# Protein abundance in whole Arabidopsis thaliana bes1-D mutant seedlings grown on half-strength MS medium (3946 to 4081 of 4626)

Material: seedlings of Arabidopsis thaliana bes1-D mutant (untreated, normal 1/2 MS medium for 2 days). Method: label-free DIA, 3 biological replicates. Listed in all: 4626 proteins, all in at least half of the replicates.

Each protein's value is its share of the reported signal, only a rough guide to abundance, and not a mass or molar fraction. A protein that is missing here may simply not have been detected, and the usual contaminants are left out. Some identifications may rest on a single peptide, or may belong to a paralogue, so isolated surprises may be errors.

Uncharacterized methyltransferase At2g41040, chloroplastic (At2g41040) [Q0WPT7]: 3.6 ppm; Pyridoxal reductase, chloroplastic (PLR1) [Q56Y42]: 3.6 ppm; Serine/threonine protein phosphatase 2A 55 kDa regulatory subunit B' delta isoform (B'DELTA) [Q9ZQY6]: 3.6 ppm; MOB kinase activator-like 1B (MOB1B) [Q8GYX0]: 3.6 ppm; Probable gamma-glutamyl hydrolase 3 (GGH3) [Q9ZV85]: 3.6 ppm, detected in 2 of 3; Protein MOR1 (MOR1) [Q94FN2]: 3.6 ppm, detected in 2 of 3; Probable 6-phosphogluconolactonase 2 (PGL2) [Q8LG70]: 3.6 ppm, detected in 2 of 3; glucan endo-1,3-beta-D-glucosidase (At2g05790) [AT2G05790]: 3.6 ppm; At4g34412 (At4g34412) [AT4G34412]: 3.6 ppm; Caffeoylshikimate esterase (CSE) [Q9C942]: 3.6 ppm; NifU-like protein 1, chloroplastic (NIFU1) [Q93W77]: 3.6 ppm, detected in 2 of 3; Phosphoglucan phosphatase LSF1, chloroplastic (LSF1) [F4J117]: 3.6 ppm; Probable pectinesterase/pectinesterase inhibitor 51 (PME51) [Q9LXD9]: 3.6 ppm; Ribosome production factor 2 homolog (At3g23620) [Q9LUG5]: 3.6 ppm; ATP synthase protein YMF19 (YMF19) [P93303]: 3.6 ppm; Pre-mRNA-splicing factor ATP-dependent RNA helicase DEAH1 (ESP3) [Q8VY00]: 3.6 ppm; Sterol 3-beta-glucosyltransferase UGT80A2 (UGT80A2) [Q9M8Z7]: 3.6 ppm, detected in 2 of 3; RING-type E3 ubiquitin transferase (At1g52780) [AT1G52780]: 3.6 ppm; Ras-related protein RABF1 (RABF1) [Q9CB01]: 3.6 ppm; Uncharacterized protein PAM68-like (At5g52780) [Q9LTD9]: 3.6 ppm; glucose-6-phosphate 1-epimerase (At3g01590) [AT3G01590]: 3.6 ppm, detected in 2 of 3; Ras-related protein RABA5e (RABA5E) [P19892]: 3.6 ppm, detected in 2 of 3.
Beta-amylase 1, chloroplastic (BAM1) [Q9LIR6]: 3.6 ppm; GrpE protein homolog 2, mitochondrial (Mge2) [Q8LB47]: 3.6 ppm, detected in 2 of 3; Elongation factor G-1, mitochondrial (MEFG1) [Q9C641]: 3.5 ppm; Indole-3-acetic acid-amido synthetase GH3.10 (GH3.10) [Q9ZNS2]: 3.5 ppm, detected in 2 of 3; ABC transporter I family member 17 (ABCI17) [Q9C9W0]: 3.5 ppm, detected in 2 of 3; Branched-chain-amino-acid aminotransferase 6 (BCAT6) [Q9LPM9]: 3.5 ppm; (thale cress) hypothetical protein (At3g53980) [AT3G53980]: 3.5 ppm; Defensin-like protein 195 (ATTI1) [Q42328]: 3.5 ppm, detected in 2 of 3; Tropinone reductase homolog At1g07440 (At1g07440) [P0DKI3]: 3.5 ppm; Serine racemase (SR) [Q2PGG3]: 3.5 ppm; Protein PIN-LIKES 3 (PILS3) [Q9C9K5]: 3.5 ppm, detected in 2 of 3; Nuclear pore complex protein NUP205 (NUP205) [F4KBW6]: 3.5 ppm, detected in 2 of 3; Mitogen-activated protein kinase 6 (MPK6) [Q39026]: 3.5 ppm; Protein ACTIVITY OF BC1 COMPLEX KINASE 7, chloroplastic (ABC1K7) [B9DGY1]: 3.5 ppm, detected in 2 of 3; P-loop containing nucleoside triphosphate hydrolases superfamily protein (At3g19740) [AT3G19740]: 3.5 ppm, detected in 2 of 3; Regulator of nonsense transcripts 1 homolog (UPF1) [Q9FJR0]: 3.5 ppm; Uric acid degradation bifunctional protein TTL (TTL) [Q9LVM5]: 3.5 ppm; Calcium-dependent protein kinase 8 (CPK8) [Q42438]: 3.5 ppm, detected in 2 of 3; Factor of DNA methylation 1 (FDM1) [Q9S9P3]: 3.5 ppm, detected in 2 of 3; Lysine-tRNA ligase (At3g01060) [AT3G01060]: 3.5 ppm, detected in 2 of 3; (thale cress) hypothetical protein (At1g03030) [AT1G03030]: 3.5 ppm; S-adenosyl-L-methionine-dependent methyltransferases superfamily protein (At1g15125) [AT1G15125]: 3.5 ppm.
Solanesyl diphosphate synthase 3, chloroplastic/mitochondrial (SPS3) [Q5HZ00]: 3.5 ppm, detected in 2 of 3; 187-kDa microtubule-associated protein AIR9 (AIR9) [F4IIU4]: 3.5 ppm; Vesicle-associated membrane protein 721 (VAMP721) [Q9ZTW3]: 3.4 ppm, detected in 2 of 3; Stromal cell-derived factor 2-like protein (SDF2) [Q93ZE8]: 3.4 ppm; (thale cress) hypothetical protein (At4g16710) [AT4G16710]: 3.4 ppm; Alkaline/neutral invertase E, chloroplastic (INVE) [Q9FK88]: 3.4 ppm, detected in 2 of 3; Serine carboxypeptidase-like 51 (SCPL51) [Q67Y83]: 3.4 ppm; LIM domain-containing protein WLIM1 (WLIM1) [Q94JX5]: 3.4 ppm; Thiohydroximate-O-sulfate sulfur/sulfate-lyase (nitrile-forming) NSP5 (NSP5) [Q93XW5]: 3.4 ppm; Cellulose synthase A catalytic subunit 2 [UDP-forming] (CESA2) [O48947]: 3.4 ppm; Lysine-specific demethylase JMJ14 (JMJ14) [Q8GUI6]: 3.4 ppm; 1-acyl-sn-glycerol-3-phosphate acyltransferase LPAT1, chloroplastic (LPAT1) [Q8GXU8]: 3.4 ppm, detected in 2 of 3; Choline/ethanolaminephosphotransferase 1 (AAPT1) [O82567]: 3.4 ppm; Probable methyltransferase PMT8 (At1g04430) [Q940J9]: 3.4 ppm; Ribosome biogenesis protein WDR12 homolog (WDR12) [Q9LF27]: 3.4 ppm; Trihelix transcription factor ASIL1 (ASIL1) [Q9SYG2]: 3.4 ppm, detected in 2 of 3; Ribosome biogenesis protein BRX1 homolog 2 (BRIX1-2) [Q9C928]: 3.4 ppm; Pentatricopeptide repeat-containing protein At1g19720 (DYW7) [Q9FXH1]: 3.4 ppm, detected in 2 of 3; Pullulanase 1, chloroplastic (PU1) [Q8GTR4]: 3.4 ppm; Protein STRICTOSIDINE SYNTHASE-LIKE 3 (SSL3) [Q8VWF6]: 3.4 ppm; Pentatricopeptide repeat-containing protein At3g06430, chloroplastic (EMB2750) [Q9SQU6]: 3.4 ppm; Protein HIGH ARSENIC CONTENT 1, mitochondrial (HAC1) [Q8RUD6]: 3.4 ppm.
Nucleotide exchange factor Fes1 domain-containing protein (At3g51980) [AT3G51980]: 3.4 ppm, detected in 2 of 3; At2g03640 (At2g03640) [AT2G03640]: 3.4 ppm, detected in 2 of 3; Myosin-1 (VIII-1) [Q9LHE9]: 3.4 ppm; U1 small nuclear ribonucleoprotein 70 kDa (RNU1) [Q42404]: 3.3 ppm, detected in 2 of 3; Serine/threonine-protein kinase 52 (CBC2) [Q9FGB1]: 3.3 ppm; AT4G35490.1: 3.3 ppm; Pre-mRNA-processing factor 17 (At1g10580) [AT1G10580]: 3.3 ppm, detected in 2 of 3; Beta-fructofuranosidase, insoluble isoenzyme CWINV5 (CWINV5) [Q9LIB9]: 3.3 ppm; Auxin transport protein BIG (BIG) [Q9SRU2]: 3.3 ppm; FT-interacting protein 3 (FTIP3) [Q9M2R0]: 3.3 ppm; Peroxisome biogenesis protein 22 (PEX22) [Q9LSX7]: 3.3 ppm; ATP-dependent 6-phosphofructokinase 4, chloroplastic (PFK4) [Q9FKG3]: 3.3 ppm, detected in 2 of 3; Calmodulin-binding transcription activator 2 (CAMTA2) [Q6NPP4]: 3.3 ppm; Probable 3-hydroxyisobutyrate dehydrogenase, mitochondrial (At4g20930) [Q9SUC0]: 3.3 ppm, detected in 2 of 3; AT5G08580.1: 3.3 ppm; 2-oxoglutarate (2OG) and Fe(II)-dependent oxygenase superfamily protein (At4g16765) [AT4G16765]: 3.3 ppm, detected in 2 of 3; Peptidyl-prolyl cis-trans isomerase CYP18-2 (CYP18-2) [Q9SIH1]: 3.3 ppm, detected in 2 of 3; Serine/threonine-protein kinase EDR1 (EDR1) [Q9FPR3]: 3.3 ppm, detected in 2 of 3; T7N9.21 (At1g27150) [AT1G27150]: 3.3 ppm, detected in 2 of 3; Peptide N-acetyl-beta-D-glucosaminyl asparaginase amidase A N-terminal domain-containing protein (At3g14920) [AT3G14920]: 3.3 ppm, detected in 2 of 3; Stress-response A/B barrel domain-containing protein DABB1 (DABB1) [Q9SYD8]: 3.3 ppm, detected in 2 of 3; Peptide methionine sulfoxide reductase A1 (MSRA1) [Q9FKF7]: 3.3 ppm, detected in 2 of 3.
Zinc finger FYVE domain protein (At2g25730) [AT2G25730]: 3.3 ppm; Transmembrane emp24 domain-containing protein p24delta7 (At1g14010) [Q8GYG1]: 3.3 ppm, detected in 2 of 3; Monocopper oxidase-like protein SKS1 (SKS1) [Q8VXX5]: 3.3 ppm, detected in 2 of 3; NAD(P)H-quinone oxidoreductase subunit 1, chloroplastic (ndhA) [Q37165]: 3.3 ppm, detected in 2 of 3; ARM repeat superfamily protein (At2g26780) [AT2G26780]: 3.3 ppm; Splicing factor SF3a60 homolog (ATO) [Q9FG01]: 3.3 ppm; Disease resistance family protein / LRR family protein (At2g34930) [AT2G34930]: 3.3 ppm, detected in 2 of 3; tRNA-dihydrouridine synthase (At3g63510) [AT3G63510]: 3.2 ppm; Carbon catabolite repressor protein 4 homolog 3 (CCR4-3) [Q9LS39]: 3.2 ppm; (thale cress) hypothetical protein (At5g64130) [AT5G64130]: 3.2 ppm; Peptidyl-prolyl cis-trans isomerase CYP18-1 (CYP18-1) [Q9LPC7]: 3.2 ppm; Putative GTP-binding protein (At2g31060) [AT2G31060]: 3.2 ppm; Calmodulin-like protein 12 (CML12) [P25071]: 3.2 ppm; Signal peptide peptidase-like 3 (SPPL3) [Q4V3B8]: 3.2 ppm, detected in 2 of 3; Branched-chain-amino-acid aminotransferase 5, chloroplastic (BCAT5) [Q9FYA6]: 3.2 ppm, detected in 2 of 3; Protein LURP-one-related 12 (At3g15810) [Q9LVZ8]: 3.2 ppm; SWI/SNF complex subunit SWI3B (SWI3B) [Q84JG2]: 3.2 ppm; Single-stranded nucleic acid binding R3H protein (At3g10770) [AT3G10770]: 3.2 ppm, detected in 2 of 3; Cell wall integrity/stress response component (At5g66090) [AT5G66090]: 3.2 ppm; RGG repeats nuclear RNA binding protein A (RGGA) [O23523]: 3.2 ppm; Translocation protein SEC62 (At3g20920) [AT3G20920]: 3.2 ppm; Protein CTR9 homolog (VIP6) [B5X0I6]: 3.2 ppm.
Peroxisomal nicotinamide adenine dinucleotide carrier (PXN) [O04200]: 3.2 ppm, detected in 2 of 3; non-specific serine/threonine protein kinase (At2g32850) [AT2G32850]: 3.2 ppm; Replication factor C subunit 2 (RFC2) [Q9CAM7]: 3.2 ppm, detected in 2 of 3; Uncharacterized membrane protein At1g75140 (At1g75140) [Q9FRK5]: 3.2 ppm, detected in 2 of 3; Indole-3-acetic acid-amido synthetase GH3.17 (GH3.17) [Q9FZ87]: 3.2 ppm; Ribosome biogenesis protein BOP1 homolog (BOP1) [F4IH25]: 3.2 ppm; E3 ubiquitin-protein ligase KEG (KEG) [Q9FY48]: 3.2 ppm; Probable serine/threonine-protein kinase PBL11 (PBL11) [P43293]: 3.2 ppm; Protein EXORDIUM-like 1 (EXL1) [Q9C6E4]: 3.2 ppm, detected in 2 of 3; Inactive LRR receptor-like serine/threonine-protein kinase BIR2 (BIR2) [Q9LSI9]: 3.2 ppm; Lysophospholipid acyltransferase LPEAT1 (LPEAT1) [Q8L7R3]: 3.2 ppm; UDP-glucosyl transferase 73B2 (UGT73B2) [Q94C57]: 3.2 ppm; Trafficking protein particle complex II-specific subunit 120 homolog (TRS120) [Q9FY61]: 3.2 ppm, detected in 2 of 3; U4/U6 small nuclear ribonucleoprotein PRP4-like protein (LIS) [O22212]: 3.2 ppm; Pre-mRNA-splicing factor 18 (At1g03140) [AT1G03140]: 3.2 ppm; Translation initiation factor eIF2B subunit delta (At5g38640) [AT5G38640]: 3.2 ppm; 1-aminocyclopropane-1-carboxylate oxidase homolog 3 (At1g06650) [Q8H1S4]: 3.2 ppm; Protein TRIGALACTOSYLDIACYLGLYCEROL 3, chloroplastic (TGD3) [Q9AT00]: 3.1 ppm, detected in 2 of 3; Actin-interacting protein 1-1 (AIP1-1) [Q9ZU34]: 3.1 ppm, detected in 2 of 3; Inositol-phosphate phosphatase (VTC4) [Q9M8S8]: 3.1 ppm, detected in 2 of 3; AT5G65760.1: 3.1 ppm, detected in 2 of 3; Shikimate kinase 2, chloroplastic (SK2) [Q8GY88]: 3.1 ppm.
Cytochrome b561 and DOMON domain-containing protein At4g12980 (At4g12980) [Q9SV71]: 3.1 ppm; Purple acid phosphatase 17 (PAP17) [Q9SCX8]: 3.1 ppm, detected in 2 of 3; Alpha-galactosidase 2 (AGAL2) [Q8RX86]: 3.1 ppm; (thale cress) hypothetical protein (At4g38690) [AT4G38690]: 3.1 ppm.